# oprB-I (Carbohydrate-selective porin), Pseudomonas putida [Q88P34]

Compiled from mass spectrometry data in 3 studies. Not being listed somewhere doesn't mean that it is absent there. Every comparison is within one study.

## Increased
- Pseudomonas putida KT2440 CRISPRi strains engineered for isoprenol production; CRISPRi PP_0368+PP_0528+PP_0812 vs control strain: 2.3x (n=3)
- Pseudomonas putida KT2440 CRISPRi strains engineered for isoprenol production; CRISPRi PP_0368+PP_0812+PP_0814 vs control strain: 1.6x (n=3)
- Pseudomonas putida KT2440 CRISPRi strains engineered for isoprenol production; CRISPRi PP_0812+PP_0813+PP_0814 vs control strain: 1.8x (n=3)
- Pseudomonas putida KT2440 CRISPRi strains engineered for isoprenol production; CRISPRi PP_0812+PP_0813+PP_4189 vs control strain: 1.6x (n=3)
- Pseudomonas putida KT2440 CRISPRi strains engineered for isoprenol production; CRISPRi PP_0812+PP_0813 vs control strain: 1.6x (n=3)

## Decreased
- Pseudomonas putida KT2440 strain HGL0500 cultured in M9 glucose medium; isoprenol vs no isoprenol: 1.8x (n=3)
- Pseudomonas putida KT2440 strain HGL0638 cultured in M9 glucose medium; isoprenol vs no isoprenol: 3.4x (n=3)
- Pseudomonas putida KT2440 strain HGL0640 cultured in M9 glucose medium; isoprenol vs no isoprenol: 1.6x (n=3)
- Pseudomonas putida KT2440 CRISPRi strains engineered for isoprenol production; CRISPRi PP_0368+PP_0437 vs control strain: 1.7x (n=3)
- Pseudomonas putida KT2440 CRISPRi strains engineered for isoprenol production; CRISPRi PP_0368+PP_0751+PP_0812+PP_0815 vs control strain: 2.4x (n=3)
- Pseudomonas putida KT2440 CRISPRi strains engineered for isoprenol production; CRISPRi PP_0368+PP_0751+PP_4189 vs control strain: 1.7x (n=3)
- Pseudomonas putida KT2440 CRISPRi strains engineered for isoprenol production; CRISPRi PP_0368+PP_0812+PP_0813+PP_0815 vs control strain: 2.3x (n=3); this study has 6 more such comparisons
- rhamnolipid-producing Pseudomonas putida JAG1 (KT2440 derivative) cells grown in M9 mineral medium; acetate vs glucose as sole carbon source: 18x (n=5)